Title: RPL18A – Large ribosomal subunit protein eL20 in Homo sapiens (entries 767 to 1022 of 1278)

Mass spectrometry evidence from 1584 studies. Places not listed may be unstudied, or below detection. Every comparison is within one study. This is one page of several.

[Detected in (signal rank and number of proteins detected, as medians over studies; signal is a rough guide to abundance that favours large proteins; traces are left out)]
- glomerulus — rank 820 of 1800 (4 studies, 560 to 840)
- HBLAK cells — rank 940 of 2400 (1 study)
- sputum — rank 850 of 1900 (2 studies, 720 to 990)
- upper respiratory tract swabs (Homo sapiens with Severe acute respiratory syndrome coronavirus 2) — rank 680 of 1200 (1 study)
- chronic lymphocytic leukemia cells — rank 1200 of 4000 (2 studies, 330 to 2200)
- meningioma — rank 910 of 2100 (1 study)
- temporal artery — rank 1300 of 4200 (1 study)
- PeTa cells — rank 1200 of 3700 (1 study)
- 3D bone model — rank 1200 of 3300 (1 study)
- medulloblastoma — rank 1700 of 7700 (2 studies, 330 to 3200)
- 451Lu cells — rank 1300 of 4000 (1 study)
- tumor interstitial fluid — rank 940 of 2200 (1 study)
- brainstem — rank 1300 of 4000 (1 study)
- adipocytes — rank 1200 of 3700 (2 studies, 880 to 1600)
- iPSC-derived cortical neurons — rank 1500 of 5500 (2 studies, 420 to 2600)
- SCC13 cells — rank 1300 of 4400 (1 study)
- OE19 cells — rank 1200 of 3200 (1 study)
- synovial fibroblasts — rank 1300 of 4100 (2 studies, 1200 to 1300)
- intervertebral disc — rank 760 of 1400 (1 study)
- adipose tissue mast cells — rank 1100 of 3000 (1 study)
- lung airway cells — rank 800 of 1500 (1 study)
- UPMM3 cells — rank 1200 of 3200 (1 study)
- umbilical cord blood — rank 980 of 2200 (1 study)
- intestinal epithelial cell monolayers — rank 1600 of 5500 (1 study)
- iPSC-derived cardiomyocyte differentiation culture — rank 1400 of 4400 (1 study)
- Expi293F cells — rank 1200 of 3400 (1 study)
- prostate — rank 1100 of 2500 (4 studies, 370 to 1600)
- pheochromocytoma cells — rank 1300 of 3600 (1 study)
- femoral artery — rank 1300 of 3600 (1 study)
- tear fluid — rank 1200 of 3100 (4 studies, 530 to 1300)
- colon mucosa — rank 1300 of 3700 (4 studies, 500 to 1600)
- kidney — rank 1200 of 3200 (7 studies, 550 to 1700)
- trigeminal ganglion — rank 1100 of 2300 (1 study)
- gingiva — rank 840 of 1400 (1 study)
- hepatic progenitor cells — rank 1300 of 3400 (1 study)
- neutrophils — rank 1300 of 3200 (3 studies, 730 to 1300)
- appendix — rank 1000 of 2000 (1 study)
- pancreatic tumor stroma — rank 990 of 1900 (1 study)
- Hs68 cells — rank 770 of 1200 (1 study)
- 3D intestinal model (Homo sapiens with Entamoeba histolytica) — rank 810 of 1200 (1 study)
- QH cells — rank 1400 of 3500 (1 study)
- oocytes — rank 1000 of 1900 (1 study)
- trophectoderm stem cells — rank 1300 of 3000 (1 study)
- sensorimotor cortex — rank 1300 of 3200 (1 study)
- UPMM2 cells — rank 1300 of 3000 (1 study)
- blood neutrophils — rank 1500 of 4000 (6 studies, 1000 to 2400)
- testis — rank 1500 of 3900 (2 studies, 500 to 2500)
- middle temporal gyrus — rank 1400 of 3200 (1 study)
- skeletal muscle — rank 1200 of 2600 (12 studies, middle half 1000 to 1300)
- glioblastoma tumor — rank 1400 of 3100 (1 study)
- MDA-MB-435 cells — rank 1100 of 2000 (1 study)
- BeWo b30 cells — rank 1600 of 4000 (1 study)
- BxPC-3 cells — rank 1400 of 3300 (3 studies, 690 to 1500)
- premotor cortex — rank 1500 of 3700 (1 study)
- pleura — rank 1900 of 5500 (1 study)
- iris — rank 1300 of 2800 (1 study)
- PANC-1 and stellate cell co-culture — rank 1100 of 2000 (1 study)
- motor cortex — rank 1400 of 3000 (1 study)
- medulla oblongata — rank 1400 of 2900 (1 study)
- right atrial appendage — rank 1600 of 3900 (1 study)
- outer annulus fibrosus — rank 1000 of 1500 (1 study)
- ABC-1 cells — rank 1500 of 3300 (1 study)
- left ventricle — rank 1900 of 5000 (5 studies, 1200 to 2100)
- frontal cortex — rank 1700 of 4100 (3 studies, 880 to 2200)
- colorectal adenoma — rank 1900 of 5200 (2 studies, 970 to 2900)
- occipital artery — rank 1800 of 4200 (1 study)
- peripheral blood mononuclear cells — rank 2100 of 5900 (5 studies, 410 to 2600)
- kidney tubules — rank 1900 of 5000 (1 study)
- placenta — rank 1300 of 2100 (2 studies, 780 to 1700)
- blood — rank 1600 of 3400 (1 study)
- dermis — rank 1400 of 2500 (2 studies, 1300 to 1500)
- infrarenal aorta — rank 1400 of 2300 (1 study)
- OCI-Ly1 cells — rank 2600 of 7900 (1 study)
- HCA2 fibroblasts — rank 1300 of 2000 (1 study)
- gingival crevicular fluid (Homo sapiens with microbial community) — rank 1400 of 2500 (1 study)
- colon submucosa/wall — rank 1600 of 3000 (1 study)
- temporal cortex — rank 2100 of 4800 (2 studies)
- hippocampus — rank 2100 of 4800 (3 studies, 740 to 2700)
- cerebellum — rank 2000 of 3800 (3 studies, 1200 to 2400)
- RC-K8 cells — rank 3000 of 7800 (1 study)
- HFF cells infected with parasites (Toxoplasma gondii with Homo sapiens) — rank 2200 of 4000 (1 study)
- adrenal medulla — rank 1700 of 2400 (1 study)
- anus — rank 1800 of 2600 (1 study)
- soleus muscle — rank 2400 of 4700 (2 studies, 1300 to 3500)
- dorsolateral prefrontal cortex — rank 1900 of 2800 (1 study)
- aortic valve — rank 2500 of 3800 (1 study)
- occipital cortex — rank 2500 of 3800 (1 study)
- JJN-3 cells — rank 3800 of 8400 (1 study)
- NCI-H929 cells — rank 4000 of 8500 (1 study)
- mammary xenograft tumor (Homo sapiens with Mus musculus) — rank 5000 of 8100 (1 study)

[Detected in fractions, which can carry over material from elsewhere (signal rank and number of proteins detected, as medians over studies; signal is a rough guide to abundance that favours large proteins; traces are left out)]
- IMR-90 cells, insoluble fraction — rank 53 of 7300 (1 study)
- Huh7 cells, polysomes (Homo sapiens with Poliovirus) — rank 20 of 990 (1 study)
- Huh7 cells, polysomes — rank 24 of 990 (1 study)
- virions (Zaire ebolavirus with Homo sapiens) — rank 50 of 3300 (1 study)
- Huh7 cells, polysomes (Homo sapiens with Dengue virus) — rank 30 of 880 (1 study)
- NCI-H358 tumoroids, extracellular matrix extract — rank 51 of 2500 (1 study)
- fibroblasts, ribosomes — rank 22 of 400 (1 study)
- HEK293 cells, polysome fractions 9-10 — rank 61 of 2900 (1 study)
- melanoma cells, 60S ribosomal subunits — rank 16 of 200 (1 study)
- ARH-77 cells, cell surface — rank 58 of 2500 (1 study)
- HEK293 cells, polysome fractions 11-20 — rank 56 of 2300 (1 study)
- L363 cells, cell surface — rank 65 of 3000 (1 study)
- HEK293 cells, Sarkosyl-soluble fraction — rank 76 of 3300 (1 study)
- Huh7 cells, polysomes (Homo sapiens with Zika virus) — rank 41 of 960 (1 study)
- engineered vascular tissue, ECM-enriched extract (guanidine) — rank 130 of 7800 (1 study)
- 16HBE14o- cells, microvesicles — rank 90 of 3800 (1 study)
- NGP cells, plasma membrane — rank 110 of 5500 (1 study)
- HEK293 cells, exported nanoparticle-condensate complexes — rank 90 of 2500 (1 study)
- BEL-1 cells, cell surface — rank 88 of 2300 (1 study)
- iPSC-derived cardiac fibroblast matrix, decellularized extracellular matrix — rank 140 of 5700 (1 study)
- 16HBE14o- cells, microvesicles (Homo sapiens with Mycobacteroides abscessus) — rank 130 of 4500 (1 study)
- Expi293F cells, ribosomes — rank 40 of 410 (1 study)
- HEK293F cells, sucrose cushion pellet — rank 95 of 2000 (1 study)
- mammary epithelial cells, ribosomes — rank 63 of 880 (1 study)
- melanoma cells, 40S ribosomal subunits — rank 48 of 460 (1 study)
- T128 cells, cell surface — rank 120 of 2800 (1 study)
- MOLM-14 cells, extracellular vesicles — rank 120 of 2800 (1 study)
- SH-SY5Y cells, plasma membrane — rank 160 of 4600 (1 study)
- MRC-5 cells, membranes — rank 120 of 2800 (1 study)
- HEK293T cells, microsomes — rank 190 of 6400 (1 study)
- lung, insoluble fraction — rank 88 of 1400 (1 study)
- PNT2 cells, membranes — rank 140 of 3000 (1 study)
- EBV B lymphoblastoid cells, cell surface — rank 130 of 2700 (1 study)
- KOPN-8 cells, cell surface — rank 120 of 2100 (1 study)
- U2OS cells, microtubule-enriched residue — rank 150 of 2800 (1 study)
- NLF cells, plasma membrane — rank 180 of 4300 (1 study)
- HEK293T cells, virus-like particles — rank 27 of 93 (1 study)
- RS4;11 cells, cell surface — rank 150 of 2600 (1 study)
- MDA-MB-231 cells, nucleus — rank 200 of 4600 (1 study)
- rhabdomyosarcoma cells, membranes — rank 190 of 4500 (1 study)
- U2OS cells, mitochondria-enriched membranes — rank 180 of 3900 (1 study)
- AC16 cells, extracellular vesicles — rank 130 of 2000 (1 study)
- HEK293F cells, cytoplasm — rank 230 of 5700 (1 study)
- myoblasts, membranes — rank 160 of 3000 (1 study)
- U-87 MG cells, extracellular vesicles — rank 44 of 210 (1 study)
- metastatic melanoma tissue, extracellular vesicles — rank 250 of 6000 (1 study)
- U2OS cells, SDS-insoluble fraction — rank 100 of 1000 (1 study)
- kidney organoids, cellular fraction — rank 210 of 4100 (1 study)
- myeloma plasma cells, cell surface — rank 160 of 2000 (1 study)
- A549 cells, nucleus — rank 140 of 1500 (1 study)
- IMR-5 cells, plasma membrane — rank 240 of 4500 (1 study)
- melanoma cells, 80S monosomes — rank 56 of 250 (1 study)
- kidney organoids, extracellular matrix — rank 210 of 3500 (1 study)
- SK-BR-3 cells, membranes — rank 180 of 2500 (1 study)
- brain microvascular endothelial cells, extracellular vesicles — rank 150 of 1500 (1 study)
- fibroblasts, organelles (Homo sapiens with Murine respirovirus) — rank 310 of 6700 (1 study)
- vascular smooth muscle cells, extracellular vesicles — rank 230 of 3900 (1 study)
- ARPE-19 cells, early endosomes — rank 190 of 2600 (1 study)
- fibroblasts, organelles — rank 310 of 6700 (1 study)
- glioblastoma cells, mitochondria-associated membranes — rank 330 of 7500 (1 study)
- endothelial cells, extracellular vesicles — rank 130 of 1100 (1 study)
- BLaER1 cells, chromatin — rank 270 of 4800 (1 study)
- HEK293T cells, extracellular vesicles — rank 190 of 2300 (4 studies, 86 to 320)
- HT-1197 cells, amyloid fraction — rank 150 of 1500 (1 study)
- C-33 A cells, cytoplasm — rank 190 of 2300 (1 study)
- A3.01 cells, extracellular vesicles — rank 110 of 770 (1 study)
- HEK293 cells, extracellular vesicles — rank 110 of 770 (1 study)
- KU812 cells, RNA-binding proteome — rank 160 of 1400 (1 study)
- NBL-S cells, plasma membrane — rank 300 of 4800 (1 study)
- prostate cancer cells, culture medium — rank 260 of 3600 (2 studies, 120 to 390)
- KE-37 cells, centrosomes — rank 240 of 3000 (1 study)
- iPSC-derived astrocytes, extracellular vesicles (Homo sapiens with JC polyomavirus) — rank 260 of 3600 (1 study)
- RL95-2 cells, extracellular vesicles — rank 170 of 1400 (1 study)
- lung fibroblasts, extracellular matrix — rank 130 of 850 (1 study)
- SH-SY5Y cells, cell surface — rank 220 of 2300 (1 study)
- UM-UC-3 cells, extracellular matrix — rank 120 of 650 (1 study)
- HCT116 cells, membranes — rank 260 of 3100 (2 studies, 110 to 410)
- fetal cortex cerebroids, soluble ECM fraction — rank 250 of 2800 (1 study)
- THP-1 macrophages, lipid droplets — rank 190 of 1600 (1 study)
- H1299 cells, extracellular vesicles — rank 120 of 640 (1 study)
- liver, microsomes — rank 300 of 3800 (1 study)
- Kelly cells, plasma membrane — rank 290 of 3400 (1 study)
- K562 cells, extracellular vesicles — rank 210 of 1700 (2 studies, 78 to 340)
- HEK293T cells, polyG inclusions — rank 110 of 520 (1 study)
- RPMI 8226 cells, cell surface — rank 270 of 2900 (2 studies, 150 to 390)
- MEG-01 cells, secretome — rank 240 of 2300 (1 study)
- MDA-MB-231 cells, extracellular vesicles — rank 220 of 1900 (5 studies, 53 to 600)
- engineered vascular tissue, soluble extract — rank 460 of 8100 (1 study)
- SW1353 cells, ribosomes — rank 97 of 360 (1 study)
- HL-60 cells, nucleus — rank 210 of 1600 (2 studies, 130 to 280)
- RPE1 cells, chromatin — rank 350 of 4600 (1 study)
- hippocampus, lysis buffer extract — rank 340 of 4300 (1 study)
- LAPC-4 cells, extracellular vesicles — rank 390 of 5600 (1 study)
- J82 cells, extracellular matrix — rank 110 of 430 (1 study)
- SK-N-AS cells, plasma membrane — rank 350 of 4400 (1 study)
- K562 cells, mitochondria insoluble fraction — rank 280 of 2700 (1 study)
- ARPE-19 cells, late endosomes — rank 260 of 2400 (1 study)
- RT4 cells, amyloid fraction — rank 190 of 1300 (1 study)
- neuroblastoma tumoroids, culture medium — rank 190 of 1200 (1 study)
- BV-173 cells, cell surface — rank 270 of 2500 (1 study)
- induced pluripotent stem cells, mitochondria-enriched membranes — rank 310 of 3300 (1 study)
- C91/PL cells, virions (Homo sapiens with Human T-lymphotropic virus 1) — rank 250 of 2100 (1 study)
- substantia nigra, neuromelanin granules — rank 240 of 1800 (1 study)
- REH cells, cell surface — rank 270 of 2300 (1 study)
- MDA-MB-231 cells, cytosol — rank 370 of 4200 (1 study)
- Huh7 cells, cytoplasm — rank 430 of 5700 (1 study)
- fibroblasts, mitochondria-enriched membranes — rank 320 of 3100 (1 study)
- U937 cells, culture medium — rank 270 of 2100 (1 study)
- HEK293F cells, cytosol — rank 320 of 2900 (1 study)
- umbilical vein endothelial cells, mitochondria — rank 320 of 2900 (1 study)
- 16HBE14o- cells, extracellular vesicles — rank 170 of 830 (1 study)
- MCF-7 cells, extracellular vesicles — rank 280 of 2100 (3 studies, 83 to 350)
- HCT116 cells, nucleus — rank 360 of 3500 (3 studies, 230 to 600)
- KBM-7 cells, chromatin — rank 340 of 3200 (1 study)
- neuroblastoma xenograft, plasma membrane — rank 400 of 4300 (1 study)
- MM.1S cells, cell surface — rank 330 of 2900 (1 study)
- NCCIT cells, membranes — rank 360 of 3400 (1 study)
- HPDE6-C7 cells, cell-derived extracellular matrix — rank 150 of 570 (1 study)
- breast cancer bone metastatic cells, Dact1 condensates — rank 200 of 1100 (1 study)
- MDA-MB-231 cells, membranes — rank 410 of 4300 (1 study)
- HIPEC cells, extracellular vesicles (Homo sapiens with Human betaherpesvirus 5) — rank 300 of 2300 (1 study)
- CD138+ myeloma plasma cells, cell surface — rank 140 of 510 (1 study)
- coronary artery endothelial cells, nucleus — rank 220 of 1200 (1 study)
- HEK293 cells, chromatin — rank 440 of 4500 (1 study)
- AMO-1 cells, cell surface — rank 340 of 2600 (3 studies, 120 to 500)
- SK-N-BE(2)-C cells, plasma membrane — rank 470 of 4900 (1 study)
- K562 cells, mitochondria soluble fraction — rank 310 of 2200 (1 study)
- HEK293F cells, microsomes — rank 400 of 3500 (1 study)
- SU-DHL-5 cells, chromatin — rank 390 of 3400 (1 study)
- brain microvascular endothelial cells, extracellular vesicles (Homo sapiens with Escherichia coli) — rank 240 of 1200 (1 study)
- placental mesenchymal stromal cells, extracellular vesicles — rank 200 of 880 (1 study)
- HEK293 cells, nucleoplasm — rank 420 of 3700 (2 studies, 320 to 520)
- TOM-1 cells, cell surface — rank 330 of 2300 (1 study)
- skin, soluble ECM extract — rank 190 of 700 (1 study)
- HEK293 cells, cytosol — rank 420 of 3500 (1 study)
- HaCaT cells, culture medium — rank 260 of 1300 (1 study)
- lung adenocarcinoma cell lines, membranes — rank 330 of 2200 (1 study)
- SiHa cells, cytoplasm — rank 330 of 2200 (1 study)
- umbilical vein endothelial cells, mitochondria (Homo sapiens with Acinetobacter baumannii) — rank 360 of 2600 (1 study)
- natural killer cells, extracellular vesicles — rank 200 of 700 (1 study)
- HT-29 cells, extracellular vesicles — rank 360 of 2300 (1 study)
- HEK293 cells, mitochondria — rank 540 of 5200 (4 studies, 310 to 1600)
- skin, amyloid fibril extract — rank 320 of 1900 (1 study)
- Caco-2 cells, membranes — rank 390 of 2600 (1 study)
- HEK293F cells, nucleus — rank 540 of 5100 (1 study)
- U2OS cells, chromatin — rank 460 of 3600 (2 studies, 360 to 560)
- PANC-1 cells, extracellular vesicles — rank 380 of 2500 (1 study)
- pancreatic cancer stem cells, culture medium — rank 290 of 1400 (1 study)
- liver, low-speed pellet — rank 460 of 3600 (1 study)
- apoptotic bodies, extracellular vesicles — rank 370 of 2200 (1 study)
- cerebral cortex, microvessels — rank 610 of 6100 (1 study)
- Jurkat cells, extracellular vesicles — rank 440 of 3100 (2 studies, 400 to 480)
- SUP-B15 cells, cell surface — rank 380 of 2300 (1 study)
- HIPEC cells, extracellular vesicles — rank 370 of 2200 (1 study)
- virions (Human betaherpesvirus 5 with Homo sapiens) — rank 380 of 2300 (2 studies, 270 to 490)
- breast fibroblasts, extracellular vesicles — rank 270 of 1100 (1 study)
- HEK293T cells, FUS droplets — rank 390 of 2400 (1 study)
- MOLM-13 cells, mitochondria — rank 370 of 2100 (1 study)
- glomerulus, extracellular matrix-enriched fraction — rank 260 of 1100 (1 study)
- appendix, lysosome-enriched fraction — rank 380 of 2100 (1 study)
- OE21 cells, culture medium — rank 280 of 1200 (1 study)
- foreskin fibroblasts, cytoplasm — rank 630 of 5900 (1 study)
- MT-2 cells, culture medium (Homo sapiens with human T-lymphotropic virus 1) — rank 240 of 830 (1 study)
- HCT116 cells, cytoplasm — rank 470 of 3200 (1 study)
- K562 cells, lysosomes — rank 510 of 3700 (1 study)
- BJ fibroblasts, protein aggregates — rank 320 of 1500 (1 study)